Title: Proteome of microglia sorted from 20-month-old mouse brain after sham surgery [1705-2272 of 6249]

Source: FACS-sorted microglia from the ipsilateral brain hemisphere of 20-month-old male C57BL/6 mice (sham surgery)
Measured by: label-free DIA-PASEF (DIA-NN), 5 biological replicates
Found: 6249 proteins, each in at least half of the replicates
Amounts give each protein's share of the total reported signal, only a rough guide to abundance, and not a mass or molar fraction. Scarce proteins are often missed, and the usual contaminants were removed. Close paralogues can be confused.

Crat: 97 ppm; Ifi204: 97 ppm; Prpsap2: 97 ppm; Sf3b5: 97 ppm; Pdlim4: 97 ppm; Thoc6: 97 ppm; Zc3h14: 97 ppm; Atp6v1h: 97 ppm; Aga: 97 ppm; Tm9sf2: 97 ppm.
Tjp1: 97 ppm; Lrpprc: 97 ppm; Jam3: 97 ppm; Ppp4c: 96 ppm; Acad8: 96 ppm; Bles03: 96 ppm; Etf1: 96 ppm; Safb: 96 ppm; Gatad2b: 96 ppm; Fcrl2: 96 ppm.
Nfia: 96 ppm; Cd74: 96 ppm; Arhgef7: 96 ppm; Anxa1: 96 ppm; Sdhd: 96 ppm; Ythdf3: 95 ppm; Prpf31: 95 ppm; Engase: 95 ppm; Adprh: 95 ppm; Btf3: 95 ppm.
Arhgap1: 95 ppm; Chmp1b2: 95 ppm; Tollip: 95 ppm; Srp19: 95 ppm; Isca2: 95 ppm; Rab9a: 95 ppm; Arl3: 95 ppm; Ap2a1: 95 ppm; Eif4g1: 95 ppm; Pfdn5: 95 ppm.
Ecscr: 95 ppm; Nfu1: 95 ppm; Brox: 95 ppm; Rassf2: 94 ppm; Csad: 94 ppm; C1qtnf5: 94 ppm; Nmi: 94 ppm; Creg1: 94 ppm; Inpp5f: 94 ppm, found in 4 of 5; Klc1: 94 ppm.
Cmc1: 94 ppm; Iscu: 94 ppm; Gyg1: 94 ppm; Smarcd2: 94 ppm; Timm50: 93 ppm; Sltm: 93 ppm; Ncbp1: 93 ppm; Blnk: 93 ppm; Arid1a: 93 ppm; Sash3: 93 ppm.
Tmem43: 93 ppm; Nelfb: 93 ppm; Rae1: 93 ppm; Irf3: 93 ppm; Slc2a1: 93 ppm; Nt5c: 93 ppm; Txnrd1: 93 ppm; Vta1: 93 ppm; Slc25a1: 93 ppm; Stk24: 92 ppm.
Wbp11: 92 ppm; Scaf4: 92 ppm; Men1: 92 ppm; Inip: 92 ppm; Pc: 92 ppm; Cybc1: 92 ppm; Ubl5: 92 ppm; Nit1: 92 ppm; Vcl: 92 ppm; Acbd5: 92 ppm.
Tmt1a: 92 ppm; Lonp1: 92 ppm; Shmt2: 92 ppm; Eprs1: 92 ppm; Pycr3: 92 ppm; Cpne1: 92 ppm; Mepce: 92 ppm; Sypl1: 92 ppm; Arfgap2: 91 ppm; Irf2bp2: 91 ppm.
Ifi35: 91 ppm; Stk10: 91 ppm; Mafb: 91 ppm; Cd9: 91 ppm; Apoo: 91 ppm; Aak1: 91 ppm; Macf1: 91 ppm; Pef1: 90 ppm; Bsdc1: 90 ppm; Dlgap4: 90 ppm.
Kpna6: 90 ppm; Clpp: 90 ppm; Prep: 90 ppm; Zfyve19: 90 ppm; Eps15: 90 ppm; Mff: 90 ppm; Dnpep: 90 ppm; Cpsf3: 90 ppm; Eps15l1: 90 ppm; Morc3: 90 ppm.
Por: 90 ppm; Nploc4: 89 ppm; Cyc1: 89 ppm; Galm: 89 ppm; Tmsb15l: 89 ppm; Nmt1: 89 ppm; Ufc1: 89 ppm; Dync1li1: 89 ppm; Mpst: 89 ppm; Pctp: 89 ppm.
Vps16: 89 ppm; Dnajc7: 89 ppm; Eif3e: 89 ppm; Rpl21: 89 ppm; Mapkapk2: 89 ppm; Csde1: 89 ppm; Tle3: 89 ppm; Pds5a: 89 ppm; Atxn2l: 89 ppm; Ide: 89 ppm.
Uba5: 89 ppm; Pfn2: 88 ppm; Clic6: 88 ppm; Prps2: 88 ppm; Fam76b: 88 ppm; Pdcd10: 88 ppm; Dglucy: 88 ppm; Ptrhd1: 88 ppm; Sec24c: 88 ppm; Rraga: 88 ppm.
Eif4a2: 88 ppm; Maoa: 88 ppm; Ganc: 88 ppm; Prorsd1: 88 ppm; Ankrd13a: 87 ppm; Cpsf1: 87 ppm; Aimp1: 87 ppm; Pde3b: 87 ppm; Ckap5: 87 ppm; Utp25: 87 ppm, found in 4 of 5.
P2rx4: 87 ppm; Zbtb8os: 87 ppm; QNG1: 87 ppm; Dkc1: 87 ppm; Q3TQI7 (Splicing factor C9orf78 homolog): 87 ppm; Parp3: 87 ppm; Pccb: 87 ppm; Mtx2: 87 ppm; Arr3: 87 ppm, found in 4 of 5; Mtres1: 87 ppm.
Dtd1: 86 ppm; Plod3: 86 ppm; Fto: 86 ppm; Maob: 86 ppm; Nrbp1: 86 ppm; Suds3: 86 ppm; Slc35a4: 86 ppm; Rmdn1: 86 ppm; Eri3: 86 ppm; Arhgef1: 86 ppm.
Vbp1: 86 ppm; Ankrd44: 86 ppm; Nadk2: 86 ppm; Ipo5: 86 ppm; Borcs5: 86 ppm; Trip11: 86 ppm; Acy1: 86 ppm; Arpc5l: 86 ppm; Ncbp2: 86 ppm; Sfxn1: 85 ppm.
Atad1: 85 ppm; Rbbp5: 85 ppm; Plpbp: 85 ppm; Usp8: 85 ppm; Unc93b1: 85 ppm; Qrich1: 85 ppm; Slc12a9: 85 ppm; Rhob: 85 ppm; Scly: 85 ppm; Ppp2r2a: 85 ppm.
Capns1: 85 ppm; Hdgfl2: 85 ppm; Nipbl: 85 ppm; Snx6: 85 ppm; Znf385a: 85 ppm; Nop58: 85 ppm; Usp4: 85 ppm; Polr2d: 85 ppm; Cit: 85 ppm; Txnl1: 85 ppm.
Smap1: 85 ppm; Atl3: 85 ppm; Ubqln4: 84 ppm; Stx8: 84 ppm; Eno2: 84 ppm; Tars1: 84 ppm; Ctnnbl1: 84 ppm; Cstf3: 84 ppm; Prpf3: 84 ppm; B3gat3: 84 ppm.
Usf1: 84 ppm; Samm50: 84 ppm; Usp7: 84 ppm; Emc1: 84 ppm; Swap70: 84 ppm; Cdv3: 84 ppm; Cpq: 84 ppm; Commd2: 84 ppm; Mccc2: 84 ppm; Micos13: 84 ppm.
Ap1s2: 84 ppm; Tsnax: 83 ppm; H1-1: 83 ppm; Ssbp2: 83 ppm; Trim12c: 83 ppm; Nelfa: 83 ppm; Nae1: 83 ppm; Rilpl1: 83 ppm; Sdcbp: 83 ppm; Czib: 83 ppm.
Nelfcd: 83 ppm; Strn4: 83 ppm; Nfs1: 83 ppm; Snx27: 83 ppm; Map7d1: 83 ppm; Tom1: 83 ppm; Camk1d: 83 ppm; Ebp: 83 ppm; Washc3: 82 ppm; Polr2g: 82 ppm.
Ddx6: 82 ppm; Dync1li2: 82 ppm; Plekhf2: 82 ppm; Add1: 82 ppm; Ranbp9: 82 ppm; Papola: 82 ppm; Syk: 82 ppm; Irf5: 82 ppm; Preb: 82 ppm; Gls: 82 ppm.
Cadm1: 82 ppm; Ncoa5: 82 ppm; Rufy2: 82 ppm, found in 4 of 5; Ensa: 82 ppm; Gna11: 82 ppm; Nenf: 82 ppm; Rcsd1: 82 ppm; Rbm22: 82 ppm; Cdc73: 81 ppm; Bola2: 81 ppm.
Rnf213: 81 ppm; Clip1: 81 ppm; Ddx39a: 81 ppm; Sptlc1: 81 ppm; Abce1: 81 ppm; Pkn1: 81 ppm; Pfkl: 81 ppm; Rpl18a: 81 ppm; Iah1: 81 ppm; Nasp: 81 ppm.
Nme3: 81 ppm; Cbx5: 81 ppm; Ergic1: 81 ppm; Eml3: 81 ppm; Kgd4: 81 ppm; Dpm1: 80 ppm; Fez2: 80 ppm; Lars1: 80 ppm; Hibch: 80 ppm; Skic8: 80 ppm.
Gga1: 80 ppm; Hdac2: 80 ppm; Q80X32 (UPF0461 protein C5orf24 homolog): 80 ppm; Rbm6: 80 ppm; Sipa1: 80 ppm; Rsf1: 80 ppm; Fndc3a: 80 ppm; Crocc: 80 ppm; Setd3: 80 ppm; Thoc7: 80 ppm.
Rnf40: 80 ppm; Nup155: 80 ppm; Gatc: 80 ppm; Isoc1: 80 ppm; Dbt: 79 ppm; Rab21: 79 ppm; Washc2: 79 ppm; Ctso: 79 ppm; Mtarc2: 79 ppm; Cdkn2aip: 79 ppm.
Aifm1: 79 ppm; Pcnt: 79 ppm; Mafg: 79 ppm; St3gal6: 79 ppm; Ndufb1: 79 ppm; Commd8: 78 ppm; Pgrmc2: 78 ppm; Diaph2: 78 ppm; Irf2: 78 ppm; Nectin4: 78 ppm.
Nup43: 78 ppm; Vma22: 78 ppm; Opa1: 78 ppm; Trnt1: 78 ppm; Pals2: 78 ppm; Smarcc1: 78 ppm; Bloc1s1: 78 ppm; Fdxr: 78 ppm; Rcor1: 78 ppm; Pdcl3: 78 ppm.
Prxl2a: 78 ppm; Actr1b: 77 ppm; Fam50a: 77 ppm; Cbl: 77 ppm; Paf1: 77 ppm; Ccdc93: 77 ppm; Zc3h4: 77 ppm; Acsl1: 77 ppm; Cpsf2: 77 ppm; Sptan1: 77 ppm.
Bdh1: 77 ppm; Arrb2: 77 ppm; Ndrg3: 77 ppm; F13a1: 77 ppm; Ggct: 77 ppm; Otud6b: 77 ppm; Nedd4l: 77 ppm; Mia2: 76 ppm; Atp6ap1: 76 ppm; Isoc2a: 76 ppm.
Eif4b: 76 ppm; Umps: 76 ppm; Nup58: 76 ppm; Zmiz1: 76 ppm; Tmem11: 76 ppm; Scfd1: 76 ppm; Ccdc12: 76 ppm; Itpa: 76 ppm; Dcaf7: 76 ppm; Lrrc47: 76 ppm.
Leo1: 76 ppm; Eif3d: 76 ppm; Trappc4: 76 ppm; Copg1: 76 ppm; Pxn: 76 ppm; Osgep: 75 ppm; Cetn2: 75 ppm; Acsl4: 75 ppm; Ube2e1: 75 ppm; Me2: 75 ppm.
Ap1g1: 75 ppm; Rabl6: 75 ppm; Arl6ip5: 75 ppm; Slc15a4: 75 ppm; Dnajc9: 75 ppm; Tns3: 75 ppm; Rpl28: 75 ppm; Taf12: 75 ppm; Cmtm7: 74 ppm; Snx17: 74 ppm.
Hmg20a: 74 ppm; Iws1: 74 ppm; Sympk: 74 ppm; Idh3g: 74 ppm; Ppil3: 74 ppm; Dpysl3: 74 ppm, found in 4 of 5; Mthfsl: 74 ppm; Ddx19a: 74 ppm; Sec16a: 74 ppm; Lgals3bp: 74 ppm.
Msrb2: 74 ppm; Tmx1: 74 ppm; P2rx7: 74 ppm; Itm2b: 74 ppm; Pbdc1: 74 ppm; Hscb: 74 ppm; Rps6ka3: 74 ppm; Exosc9: 74 ppm; Aqr: 74 ppm; Wdr12: 74 ppm.
Rbbp7: 74 ppm; Stard3nl: 73 ppm; Iars1: 73 ppm; Gtf2b: 73 ppm; Mad1l1: 73 ppm; Copg2: 73 ppm; Tsc22d4: 73 ppm; Rpl24: 73 ppm; Phf3: 73 ppm; Syn2: 73 ppm.
Slc25a11: 73 ppm; Pik3cd: 73 ppm; Cwc15: 73 ppm; Srp68: 73 ppm; Ctnnd1: 73 ppm; Rnf14: 73 ppm; Sec23a: 73 ppm; Ctps2: 73 ppm; Snf8: 73 ppm; Qars1: 72 ppm.
Nsun2: 72 ppm; Nup160: 72 ppm; Serpinb9: 72 ppm; Ppie: 72 ppm; Golgb1: 72 ppm; Thoc3: 72 ppm; Asrgl1: 72 ppm; Nup205: 72 ppm; Memo1: 72 ppm; Gatb: 72 ppm.
Tp53bp1: 72 ppm; Pgm5: 72 ppm; Ddah1: 72 ppm; Sla: 72 ppm, found in 3 of 5; Cct6b: 71 ppm; Hsd17b8: 71 ppm; Crlf3: 71 ppm; Vti1b: 71 ppm; Naa50: 71 ppm; Rras: 71 ppm.
Chd7: 71 ppm; Cers2: 71 ppm; Sptbn1: 71 ppm; Snx9: 71 ppm; Myo18a: 71 ppm; Rap2a: 71 ppm; Afg2b: 71 ppm, found in 4 of 5; Eny2: 71 ppm; Wtap: 71 ppm; Smad3: 71 ppm.
Dda1: 71 ppm; Bola1: 71 ppm; Tnpo3: 71 ppm; Gm2a: 71 ppm; Rars1: 71 ppm; Rnf20: 71 ppm; Eif3l: 71 ppm; Golga5: 70 ppm; Crip1: 70 ppm, found in 4 of 5; Rpp30: 70 ppm.
Bid: 70 ppm; Gstm4: 70 ppm; Pml: 70 ppm; Syt1: 70 ppm; Ptk2b: 70 ppm; Nup50: 70 ppm; Vps28: 70 ppm; Apobr: 70 ppm; Coq9: 70 ppm; Bnip1: 70 ppm.
Syap1: 70 ppm; Itsn1: 70 ppm; Dis3: 70 ppm; Pdia5: 70 ppm; Prcc: 70 ppm; Man2c1: 70 ppm; Tbcd: 70 ppm; Rbm26: 69 ppm; Scaf8: 69 ppm; Mri1: 69 ppm.
Exosc7: 69 ppm; Rlim: 69 ppm, found in 4 of 5; Ttc1: 69 ppm; Arl2: 69 ppm; Yy1: 69 ppm; Runx1: 69 ppm; Mthfd1: 69 ppm; Nxf1: 69 ppm; Macrod1: 69 ppm; Cisd2: 69 ppm.
Hmgb3: 69 ppm; Coa3: 69 ppm; Rprd1a: 69 ppm; Mfap1a/Mfap1b: 69 ppm; Cdk11b: 69 ppm; Smchd1: 69 ppm; Nup107: 69 ppm; Ogt: 68 ppm; Hbb-bs: 68 ppm; Pik3ap1: 68 ppm.
Atp6v1e1: 68 ppm; Bckdha: 68 ppm; Nup133: 68 ppm; Kpna4: 68 ppm; Plekhf1: 68 ppm; Srek1: 68 ppm; Ap2s1: 68 ppm; Farsa: 68 ppm; Prrc2a: 68 ppm; Oga: 68 ppm.
Mavs: 68 ppm; Ash2l: 68 ppm; Cpped1: 68 ppm; Hagh: 68 ppm; Nr2c2: 68 ppm; Plaa: 68 ppm; Adi1: 68 ppm; Tfip11: 68 ppm; Rps24: 68 ppm; Lancl1: 68 ppm.
Niban1: 67 ppm; Dnajc17: 67 ppm; Dhrs4: 67 ppm; Xpnpep3: 67 ppm; Taf2: 67 ppm; Gatad2a: 67 ppm; Msra: 67 ppm; Xrcc5: 67 ppm; Sec23ip: 67 ppm; Gsap: 67 ppm, found in 3 of 5.
Pde2a: 67 ppm; Acad12: 67 ppm; Mars1: 67 ppm; Pigs: 67 ppm; Wdr11: 67 ppm; Mbd2: 67 ppm; Borcs8: 67 ppm; Hook3: 67 ppm; Grpel1: 67 ppm; Ptp4a1: 67 ppm.
Ppp2r5c: 67 ppm; Bnip3l: 67 ppm; Nup37: 67 ppm; Thoc2: 67 ppm; Terf2ip: 67 ppm; Srprb: 67 ppm; Med22: 67 ppm; Arhgap22: 66 ppm; Apeh: 66 ppm; Trmt5: 66 ppm.
Bcl2l13: 66 ppm; Osbpl11: 66 ppm; Znf326: 66 ppm; Tmx2: 66 ppm; Ncor2: 66 ppm; Hmox1: 66 ppm; Ankle2: 66 ppm; Bcan: 66 ppm, found in 4 of 5; Poglut1: 66 ppm; Top1: 66 ppm.
Galk1: 66 ppm; Ubxn7: 66 ppm; Zpr1: 66 ppm; Coq8a: 66 ppm; Pole3: 66 ppm; Eif3h: 65 ppm; Lztfl1: 65 ppm; Ankfy1: 65 ppm; Pdk3: 65 ppm; Golph3: 65 ppm.
Bcat2: 65 ppm; Sh3glb2: 65 ppm; Rab3c: 65 ppm, found in 4 of 5; Psmd5: 65 ppm; Nceh1: 65 ppm; Tatdn1: 65 ppm; Ppil4: 65 ppm; Ppp6r1: 65 ppm.